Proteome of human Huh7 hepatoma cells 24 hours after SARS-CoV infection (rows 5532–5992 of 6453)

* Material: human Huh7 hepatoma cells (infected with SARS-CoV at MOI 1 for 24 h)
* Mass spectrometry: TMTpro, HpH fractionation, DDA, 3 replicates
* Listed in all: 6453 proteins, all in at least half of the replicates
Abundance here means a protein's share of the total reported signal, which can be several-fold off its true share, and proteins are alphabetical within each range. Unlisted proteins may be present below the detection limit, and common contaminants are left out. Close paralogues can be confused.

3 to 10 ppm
gene	description
ABCB4	Phosphatidylcholine translocator ABCB4
ABCD4	Lysosomal cobalamin transporter ABCD4
ABL2	Tyrosine-protein kinase ABL2
ABRAXAS1	BRCA1-A complex subunit Abraxas 1
ACTR5	Actin-related protein 5
ADNP2	Activity-dependent neuroprotector homeobox protein 2
AGO3	Protein argonaute-3
AHR	Aryl hydrocarbon receptor
AKAP10	A-kinase anchor protein 10, mitochondrial
AKAP17A	A-kinase anchor protein 17A
AKAP7	A-kinase anchor protein 7 isoform gamma
ALG3	Dol-P-Man:Man(5)GlcNAc(2)-PP-Dol alpha-1,3-mannosyltransferase
ALKBH4	Alpha-ketoglutarate-dependent dioxygenase alkB homolog 4
ALKBH6	Probable RNA/DNA demethylase ALKBH6
AMDHD2	N-acetylglucosamine-6-phosphate deacetylase
ANKRD27	Ankyrin repeat domain-containing protein 27
AP1G2	AP-1 complex subunit gamma-like 2
AP5M1	AP-5 complex subunit mu-1
ARFGEF3	Brefeldin A-inhibited guanine nucleotide-exchange protein 3
ARPP19	cAMP-regulated phosphoprotein 19
ARRDC1	Arrestin domain-containing protein 1
ASPM	Abnormal spindle-like microcephaly-associated protein
ATXN1L	Ataxin-1-like
B4GALNT1	Beta-1,4 N-acetylgalactosaminyltransferase 1
BAK1	Bcl-2 homologous antagonist/killer
BCKDHB	2-oxoisovalerate dehydrogenase subunit beta, mitochondrial
BCOR	BCL-6 corepressor
BHLHA15	Class A basic helix-loop-helix protein 15
BLOC1S5	Biogenesis of lysosome-related organelles complex 1 subunit 5
BNIP3L	BCL2/adenovirus E1B 19 kDa protein-interacting protein 3-like
BRAF	Serine/threonine-protein kinase B-raf
BRD7	Bromodomain-containing protein 7
BRD9	Bromodomain-containing protein 9
BRMS1L	Breast cancer metastasis-suppressor 1-like protein
C1orf174	UPF0688 protein C1orf174
C1RL	Complement C1r subcomponent-like protein
C2orf49	Ashwin
C6orf89	Bombesin receptor-activated protein C6orf89
CAB39L	Calcium-binding protein 39-like
CACUL1	CDK2-associated and cullin domain-containing protein 1
CADM1	Cell adhesion molecule 1
CAMKK2	Calcium/calmodulin-dependent protein kinase kinase 2
CBL	E3 ubiquitin-protein ligase CBL
CBLL1	E3 ubiquitin-protein ligase Hakai
CBX2	Chromobox protein homolog 2
CC2D1A	Coiled-coil and C2 domain-containing protein 1A
CCDC69	Coiled-coil domain-containing protein 69
CCNC	Cyclin-C
CCNY	Cyclin-Y
CD302	CD302 antigen
CDC20	Cell division cycle protein 20 homolog
CDK16	Cyclin-dependent kinase 16
CDT1	DNA replication factor Cdt1
CENPC	Centromere protein C
CENPO	Centromere protein O
CEP78	Centrosomal protein of 78 kDa
CEPT1	Choline/ethanolaminephosphotransferase 1
CERS5	Ceramide synthase 5
CHCHD4	Mitochondrial intermembrane space import and assembly protein 40
CHD9	Chromodomain-helicase-DNA-binding protein 9
CHIC2	Cysteine-rich hydrophobic domain-containing protein 2
CHML	Rab proteins geranylgeranyltransferase component A 2
CHTF8	Chromosome transmission fidelity protein 8 homolog
CIAO2B	Cytosolic iron-sulfur assembly component 2B
CIAO3	Cytosolic iron-sulfur assembly component 3
CIR1	Corepressor interacting with RBPJ 1
CLDN1	Claudin-1
CLEC16A	Protein CLEC16A
CLK2	Dual specificity protein kinase CLK2
CLK3	Dual specificity protein kinase CLK3
CLSPN	Claspin
CNBP	CCHC-type zinc finger nucleic acid binding protein
CNOT6L	CCR4-NOT transcription complex subunit 6-like
COMMD10	COMM domain-containing protein 10
COQ7	NADPH-dependent 3-demethoxyubiquinone 3-hydroxylase, mitochondrial
COX7C	Cytochrome c oxidase subunit 7C, mitochondrial
CPB2	Carboxypeptidase B2
CPEB4	Cytoplasmic polyadenylation element-binding protein 4
CPNE8	Copine-8
CRBN	Protein cereblon
CREG1	Protein CREG1
CSNK1E	Casein kinase I isoform epsilon
CTAGE1	cTAGE family member 2
CTBS	Di-N-acetylchitobiase
CTU1	Cytoplasmic tRNA 2-thiolation protein 1
CUEDC2	CUE domain-containing protein 2
CXorf38	Uncharacterized protein CXorf38
CYP1A1	Cytochrome P450 1A1
D2HGDH	D-2-hydroxyglutarate dehydrogenase, mitochondrial
DAB2IP	Disabled homolog 2-interacting protein
DCAF4L2	DDB1- and CUL4-associated factor 4-like protein 2
DCBLD1	Discoidin, CUB and LCCL domain-containing protein 1
DCP1B	mRNA-decapping enzyme 1B
DCP2	m7GpppN-mRNA hydrolase
DENND5B	DENN domain-containing protein 5B
DGLUCY	D-glutamate cyclase, mitochondrial
DIAPH2	Protein diaphanous homolog 2
DIAPH3	Protein diaphanous homolog 3
DKK1	Dickkopf-related protein 1
DMAC2L	ATP synthase subunit s, mitochondrial
DNAJA4	DnaJ homolog subfamily A member 4
DNAJC14	DnaJ homolog subfamily C member 14
DNAJC22	DnaJ homolog subfamily C member 22
DNMBP	Dynamin-binding protein
DNPH1	5-hydroxymethyl-dUMP N-hydrolase
DOCK5	Dedicator of cytokinesis protein 5
DOLK	Dolichol kinase
DOT1L	Histone-lysine N-methyltransferase, H3 lysine-79 specific
DPCD	Protein DPCD
DPH6	Diphthine--ammonia ligase
DVL3	Segment polarity protein dishevelled homolog DVL-3
DYM	Dymeclin
EEF1AKMT2	EEF1A lysine methyltransferase 2
EIF5A2	Eukaryotic translation initiation factor 5A-2
ELF3	ETS-related transcription factor Elf-3
ELL2	RNA polymerase II elongation factor ELL2
ELOVL2	Very long chain fatty acid elongase 2
EMSY	BRCA2-interacting transcriptional repressor EMSY
ENTPD4	Ectonucleoside triphosphate diphosphohydrolase 4
ENTPD7	Ectonucleoside triphosphate diphosphohydrolase 7
EPB41L3	Band 4.1-like protein 3
EPHX4	Epoxide hydrolase 4
ESPL1	Separin
FADD	FAS-associated death domain protein
FAM210B	Protein FAM210B, mitochondrial
FARP2	FERM, ARHGEF and pleckstrin domain-containing protein 2
FASTKD3	FAST kinase domain-containing protein 3, mitochondrial
FBXO4	F-box only protein 4
FCSK	L-fucose kinase
FHIP2B	FHF complex subunit HOOK-interacting protein 2B
FHL3	Four and a half LIM domains protein 3
FNTB	Protein farnesyltransferase subunit beta
FOLH1	Glutamate carboxypeptidase 2
FST	Follistatin
FUT5	4-galactosyl-N-acetylglucosaminide 3-alpha-L-fucosyltransferase FUT5
G2E3	G2/M phase-specific E3 ubiquitin-protein ligase
GAB1	GRB2-associated-binding protein 1
GALNT10	Polypeptide N-acetylgalactosaminyltransferase 10
GATAD1	GATA zinc finger domain-containing protein 1
GDAP2	Ganglioside-induced differentiation-associated protein 2
GIPC2	PDZ domain-containing protein GIPC2
GLCE	D-glucuronyl C5-epimerase
GLYCTK	Glycerate kinase
GNB1L	Guanine nucleotide-binding protein subunit beta-like protein 1
GNB4	Guanine nucleotide-binding protein subunit beta-4
GRB10	Growth factor receptor-bound protein 10
GRB14	Growth factor receptor-bound protein 14
GRK6	G protein-coupled receptor kinase 6
GTPBP2	GTP-binding protein 2
GTPBP6	Putative GTP-binding protein 6
GTSE1	G2 and S phase-expressed protein 1
GUK1	Guanylate kinase
GYG2	Glycogenin-2
GZF1	GDNF-inducible zinc finger protein 1
HABP4	Intracellular hyaluronan-binding protein 4
HAUS1	HAUS augmin-like complex subunit 1
HAUS2	HAUS augmin-like complex subunit 2
HAUS3	HAUS augmin-like complex subunit 3
HDAC3	Histone deacetylase 3
HEATR6	HEAT repeat-containing protein 6
HINT3	Adenosine 5'-monophosphoramidase HINT3
HMCES	Abasic site processing protein HMCES
HMG20B	SWI/SNF-related matrix-associated actin-dependent regulator of chromatin subfamily E member 1-related
HPS6	BLOC-2 complex member HPS6
HRAS	GTPase HRas
HSD17B8	(3R)-3-hydroxyacyl-CoA dehydrogenase
HSD3B7	3 beta-hydroxysteroid dehydrogenase type 7
IBTK	Inhibitor of Bruton tyrosine kinase
IGFBP1	Insulin-like growth factor-binding protein 1
IL17RA	Interleukin-17 receptor A
INPP4A	Inositol polyphosphate-4-phosphatase type I A
INPP5K	Inositol polyphosphate 5-phosphatase K
IPO13	Importin-13
IRAG2	Inositol 1,4,5-triphosphate receptor associated 2
IRAK4	Interleukin-1 receptor-associated kinase 4
ISG20	Interferon-stimulated gene 20 kDa protein
ITPKC	Inositol-trisphosphate 3-kinase C
KANSL2	KAT8 regulatory NSL complex subunit 2
KAT6A	Histone acetyltransferase KAT6A
KATNB1	Katanin p80 WD40 repeat-containing subunit B1
KCT2	Keratinocyte-associated transmembrane protein 2
KCTD3	BTB/POZ domain-containing protein KCTD3
KDM5A	Lysine-specific demethylase 5A
KHNYN	Protein KHNYN
KIAA1191	Putative monooxygenase p33MONOX
KIF18B	Kinesin-like protein KIF18B
KMT2A	Histone-lysine N-methyltransferase 2A
KRIT1	Krev interaction trapped protein 1
LAGE3	EKC/KEOPS complex subunit LAGE3
LAPTM4A	Lysosomal-associated transmembrane protein 4A
LCORL	Ligand-dependent nuclear receptor corepressor-like protein
LENG1	Leukocyte receptor cluster member 1
LIPG	Endothelial lipase
LIPT2	Octanoyl-[acyl-carrier-protein]:protein N-octanoyltransferase LIPT2, mitochondrial
LMBR1	Limb region 1 protein homolog
LMCD1	LIM and cysteine-rich domains protein 1
LPCAT4	Lysophospholipid acyltransferase LPCAT4
LRG1	Leucine-rich alpha-2-glycoprotein
LRIG3	Leucine-rich repeats and immunoglobulin-like domains protein 3
LRP6	Low-density lipoprotein receptor-related protein 6
LRRC8C	Volume-regulated anion channel subunit LRRC8C
LRRC8E	Volume-regulated anion channel subunit LRRC8E
LSM1	U6 snRNA-associated Sm-like protein LSm1
MAFG	Transcription factor MafG
MAGI3	Membrane-associated guanylate kinase, WW and PDZ domain-containing protein 3
MED22	Mediator of RNA polymerase II transcription subunit 22
MED26	Mediator of RNA polymerase II transcription subunit 26
MELTF	Melanotransferrin
MERTK	Tyrosine-protein kinase Mer
METAP1D	Methionine aminopeptidase 1D, mitochondrial
METTL25	Probable methyltransferase-like protein 25
MFAP3	Microfibril-associated glycoprotein 3
MFSD1	Lysosomal dipeptide transporter MFSD1
MFSD5	Molybdate-anion transporter
MFSD8	Major facilitator superfamily domain-containing protein 8
MFSD9	Major facilitator superfamily domain-containing protein 9
MICB	MHC class I polypeptide-related sequence B
MICU2	Calcium uptake protein 2, mitochondrial
MID1IP1	Mid1-interacting protein 1
MINK1	Misshapen-like kinase 1
MITD1	MIT domain-containing protein 1
MKRN3	E3 ubiquitin-protein ligase makorin-3
MMAA	Methylmalonic aciduria type A protein, mitochondrial
MOCS1	Molybdenum cofactor biosynthesis protein 1
MOCS3	Adenylyltransferase and sulfurtransferase MOCS3
MON1B	Vacuolar fusion protein MON1 homolog B
MOSPD1	Motile sperm domain-containing protein 1
MPLKIP	M-phase-specific PLK1-interacting protein
MRPL32	Large ribosomal subunit protein bL32m
MRPL54	Large ribosomal subunit protein mL54
MT-ND1	NADH-ubiquinone oxidoreductase chain 1
MT-ND4	NADH-ubiquinone oxidoreductase chain 4
MTFR1L	Mitochondrial fission regulator 1-like
MTHFR	Methylenetetrahydrofolate reductase (NADPH)
MTMR2	Phosphatidylinositol-3,5-bisphosphate 3-phosphatase MTMR2
MTMR6	Phosphatidylinositol-3,5-bisphosphate 3-phosphatase MTMR6
MTRF1L	Peptide chain release factor 1-like, mitochondrial
MUC13	Mucin-13
MYADM	Myeloid-associated differentiation marker
MYOF	Myoferlin
MZT2B	Mitotic-spindle organizing protein 2B
N4BP2	NEDD4-binding protein 2
NAA20	N-alpha-acetyltransferase 20
NAF1	H/ACA ribonucleoprotein complex non-core subunit NAF1
NANP	N-acylneuraminate-9-phosphatase
NBEAL2	Neurobeachin-like protein 2
NCAPH2	Condensin-2 complex subunit H2
NCOA4	Nuclear receptor coactivator 4
NECTIN3	Nectin-3
NEPRO	Nucleolus and neural progenitor protein
NFATC3	Nuclear factor of activated T-cells, cytoplasmic 3
NFYB	Nuclear transcription factor Y subunit beta
NHEJ1	Non-homologous end-joining factor 1
NID2	Nidogen-2
NKIRAS1	NF-kappa-B inhibitor-interacting Ras-like protein 1
NPEPL1	Probable aminopeptidase NPEPL1
NR2C1	Nuclear receptor subfamily 2 group C member 1
NSMCE1	Non-structural maintenance of chromosomes element 1 homolog
NT5C3B	7-methylguanosine phosphate-specific 5'-nucleotidase
NUDT6	Nucleoside diphosphate-linked moiety X motif 6
NUFIP1	FMR1-interacting protein NUFIP1
NXT2	NTF2-related export protein 2
OARD1	ADP-ribose glycohydrolase OARD1
ODF2	Outer dense fiber protein 2
OMA1	Metalloendopeptidase OMA1, mitochondrial
ORAI1	Calcium release-activated calcium channel protein 1
ORM2	Alpha-1-acid glycoprotein 2
ORMDL1	ORM1-like protein 1
ORMDL2	ORM1-like protein 2
OXR1	Oxidation resistance protein 1
PABPC1L	Polyadenylate-binding protein 1-like
PANK1	Pantothenate kinase 1
PARP9	Protein mono-ADP-ribosyltransferase PARP9
PCBD2	Pterin-4-alpha-carbinolamine dehydratase 2
PCDH1	Protocadherin-1
PCDHB5	Protocadherin beta-5
PCDHB8	Protocadherin beta-8
PCDHGA10	Protocadherin gamma-A10
PCDHGB5	Protocadherin gamma-B5
PCTP	Phosphatidylcholine transfer protein
PDCL	Phosducin-like protein
PDE6D	Retinal rod rhodopsin-sensitive cGMP 3',5'-cyclic phosphodiesterase subunit delta
PDGFRB	Platelet-derived growth factor receptor beta
PDLIM2	PDZ and LIM domain protein 2
PDLIM3	PDZ and LIM domain protein 3
PEX26	Peroxisome assembly protein 26
PIAS1	E3 SUMO-protein ligase PIAS1
PIGN	GPI ethanolamine phosphate transferase 1
PIK3AP1	Phosphoinositide 3-kinase adapter protein 1
PIK3CA	Phosphatidylinositol 4,5-bisphosphate 3-kinase catalytic subunit alpha isoform
PIK3CB	Phosphatidylinositol 4,5-bisphosphate 3-kinase catalytic subunit beta isoform
PIPOX	Peroxisomal sarcosine oxidase
PITPNM1	Membrane-associated phosphatidylinositol transfer protein 1
PLCD1	1-phosphatidylinositol 4,5-bisphosphate phosphodiesterase delta-1
PLCXD1	PI-PLC X domain-containing protein 1
PLEKHA1	Pleckstrin homology domain-containing family A member 1
PLEKHA6	Pleckstrin homology domain-containing family A member 6
PLEKHH3	Pleckstrin homology domain-containing family H member 3
PLPP3	Phospholipid phosphatase 3
PLPP6	Polyisoprenoid diphosphate/phosphate phosphohydrolase PLPP6
PLTP	Phospholipid transfer protein
POLG2	DNA polymerase subunit gamma-2
POM121	Nuclear envelope pore membrane protein POM 121
POMGNT2	Protein O-linked-mannose beta-1,4-N-acetylglucosaminyltransferase 2
PON1	Serum paraoxonase/arylesterase 1
POT1	Protection of telomeres protein 1
PPIAL4H	Peptidyl-prolyl cis-trans isomerase A-like 4H
PPP1R37	Protein phosphatase 1 regulatory subunit 37
PPP2CB	Serine/threonine-protein phosphatase 2A catalytic subunit beta isoform
PPT2	Lysosomal thioesterase PPT2
PRKAA2	5'-AMP-activated protein kinase catalytic subunit alpha-2
PRKAB2	5'-AMP-activated protein kinase subunit beta-2
PTPMT1	Phosphatidylglycerophosphatase and protein-tyrosine phosphatase 1
PTPN3	Tyrosine-protein phosphatase non-receptor type 3
PTPN9	Tyrosine-protein phosphatase non-receptor type 9
PTPRD	Receptor-type tyrosine-protein phosphatase delta
PUSL1	tRNA pseudouridine synthase-like 1
PYCR3	Pyrroline-5-carboxylate reductase 3
RAB17	Ras-related protein Rab-17
RAB37	Ras-related protein Rab-37
RAB3IL1	Guanine nucleotide exchange factor for Rab-3A
RAB6D	Ras-related protein Rab-6D
RABGAP1L	Rab GTPase-activating protein 1-like
RANBP10	Ran-binding protein 10
RAP2A	Ras-related protein Rap-2a
RASA1	Ras GTPase-activating protein 1
RBKS	Ribokinase
RBM4B	RNA-binding protein 4B
RFX5	DNA-binding protein RFX5
RGS10	Regulator of G-protein signaling 10
RGS19	Regulator of G-protein signaling 19
RHBDD2	Rhomboid domain-containing protein 2
RHBDF2	Inactive rhomboid protein 2
RILPL1	RILP-like protein 1
RIT1	GTP-binding protein Rit1
RLIG1	RNA ligase 1
RNF128	E3 ubiquitin-protein ligase RNF128
RNF167	E3 ubiquitin-protein ligase RNF167
RNF220	E3 ubiquitin-protein ligase RNF220
RNF25	E3 ubiquitin-protein ligase RNF25
RNF31	E3 ubiquitin-protein ligase RNF31
RPP25L	Ribonuclease P protein subunit p25-like protein
RPP40	Ribonuclease P protein subunit p40
RRAGA	Ras-related GTP-binding protein A
RSRC1	Serine/Arginine-related protein 53
RTN1	Reticulon-1
S100A16	Protein S100-A16
SAP30	Histone deacetylase complex subunit SAP30
SAT2	Thialysine N-epsilon-acetyltransferase
SEC61A2	Protein transport protein Sec61 subunit alpha isoform 2
SELENOI	Ethanolaminephosphotransferase 1
SELENOT	Thioredoxin reductase-like selenoprotein T
SENP2	Sentrin-specific protease 2
SENP7	Sentrin-specific protease 7
SGCE	Epsilon-sarcoglycan
SH2B1	SH2B adapter protein 1
SH3BP4	SH3 domain-binding protein 4
SH3BP5L	SH3 domain-binding protein 5-like
SHH	Sonic hedgehog protein
SHPRH	E3 ubiquitin-protein ligase SHPRH
SKI	Ski oncogene
SLC22A23	Solute carrier family 22 member 23
SLC29A2	Equilibrative nucleoside transporter 2
SLC2A8	Solute carrier family 2, facilitated glucose transporter member 8
SLC35A5	UDP-sugar transporter protein SLC35A5
SLC35B1	Solute carrier family 35 member B1
SLC35D1	Nucleotide sugar transporter SLC35D1
SLC43A2	Large neutral amino acids transporter small subunit 4
SLC45A4	Solute carrier family 45 member 4
SLC49A4	Solute carrier family 49 member 4
SLC51A	Organic solute transporter subunit alpha
SLC7A1	High affinity cationic amino acid transporter 1
SMAD3	Mothers against decapentaplegic homolog 3
SMARCA2	SWI/SNF-related matrix-associated actin-dependent regulator of chromatin subfamily A member 2
SMC6	Structural maintenance of chromosomes protein 6
SMPD1	Sphingomyelin phosphodiesterase
SNRNP35	U11/U12 small nuclear ribonucleoprotein 35 kDa protein
SNX11	Sorting nexin-11
SNX13	Sorting nexin-13
SNX14	Sorting nexin-14
SORCS2	VPS10 domain-containing receptor SorCS2
SOX6	Transcription factor SOX-6
STARD9	StAR-related lipid transfer protein 9
STK32C	Serine/threonine-protein kinase 32C
STXBP6	Syntaxin-binding protein 6
SUMO4	Small ubiquitin-related modifier 4
SUV39H2	Histone-lysine N-methyltransferase SUV39H2
SV2A	Synaptic vesicle glycoprotein 2A
TAF12	Transcription initiation factor TFIID subunit 12
TAF8	Transcription initiation factor TFIID subunit 8
TAPBP	Tapasin
TARBP1	tRNA (guanosine(18)-2'-O)-methyltransferase TARBP1
TBC1D10B	TBC1 domain family member 10B
TBC1D22A	TBC1 domain family member 22A
TCEANC2	Transcription elongation factor A N-terminal and central domain-containing protein 2
TDP1	Tyrosyl-DNA phosphodiesterase 1
TEAD3	Transcriptional enhancer factor TEF-5
TENT2	Poly(A) RNA polymerase GLD2
TFAP4	Transcription factor AP-4
TGS1	Trimethylguanosine synthase
TMC6	Transmembrane channel-like protein 6
TMC7	Transmembrane channel-like protein 7
TMCC3	Transmembrane and coiled-coil domain protein 3
TMEM106C	Transmembrane protein 106C
TMEM120A	Transmembrane protein 120A
TMEM131L	Transmembrane protein 131-like
TMEM168	Transmembrane protein 168
TMEM260	Protein O-mannosyl-transferase TMEM260
TMEM39A	Transmembrane protein 39A
TMPPE	Transmembrane protein with metallophosphoesterase domain
TNIP1	TNFAIP3-interacting protein 1
TNRC18	Trinucleotide repeat-containing gene 18 protein
TPRKB	EKC/KEOPS complex subunit TPRKB
TRAF2	TNF receptor-associated factor 2
TRAPPC1	Trafficking protein particle complex subunit 1
TRAPPC10	Trafficking protein particle complex subunit 10
TRAPPC8	Trafficking protein particle complex subunit 8
TRIM11	E3 ubiquitin-protein ligase TRIM11
TRIM4	E3 ubiquitin-protein ligase TRIM4
TRIO	Triple functional domain protein
TRPC4AP	Short transient receptor potential channel 4-associated protein
TRUB2	Pseudouridylate synthase TRUB2, mitochondrial
TTC39C	Tetratricopeptide repeat protein 39C
TUBA8	Tubulin alpha-8 chain
TYK2	Non-receptor tyrosine-protein kinase TYK2
UBAC1	Ubiquitin-associated domain-containing protein 1
UBE2F	NEDD8-conjugating enzyme UBE2F
UBE3B	Ubiquitin-protein ligase E3B
UBTD2	Ubiquitin domain-containing protein 2
UGT2B4	UDP-glucuronosyltransferase 2B4
UNK	RING finger protein unkempt homolog
USF1	Upstream stimulatory factor 1
USP28	Ubiquitin carboxyl-terminal hydrolase 28
USP30	Ubiquitin carboxyl-terminal hydrolase 30
USP4	Ubiquitin carboxyl-terminal hydrolase 4
UTP23	rRNA-processing protein UTP23 homolog
VEZF1	Vascular endothelial zinc finger 1
VKORC1	Vitamin K epoxide reductase complex subunit 1
VNN2	Pantetheine hydrolase VNN2
VRK3	Serine/threonine-protein kinase VRK3
WDR19	WD repeat-containing protein 19
WDR24	GATOR2 complex protein WDR24
WDR4	tRNA (guanine-N(7)-)-methyltransferase non-catalytic subunit WDR4
WDR41	WD repeat-containing protein 41
WDR76	WD repeat-containing protein 76
WWOX	WW domain-containing oxidoreductase
XIAP	E3 ubiquitin-protein ligase XIAP
XYLT2	Xylosyltransferase 2
ZBTB40	Zinc finger and BTB domain-containing protein 40
ZBTB8OS	Protein archease
ZCCHC17	Zinc finger CCHC domain-containing protein 17
ZKSCAN8	Zinc finger protein with KRAB and SCAN domains 8
ZMIZ1	Zinc finger MIZ domain-containing protein 1
ZNF330	Zinc finger protein 330
ZNF346	Zinc finger protein 346
ZNF384	Zinc finger protein 384
ZNF48	Zinc finger protein 48
ZNF574	Zinc finger protein 574
ZNF609	Zinc finger protein 609
ZNF724	Zinc finger protein 724
ZNHIT6	Box C/D snoRNA protein 1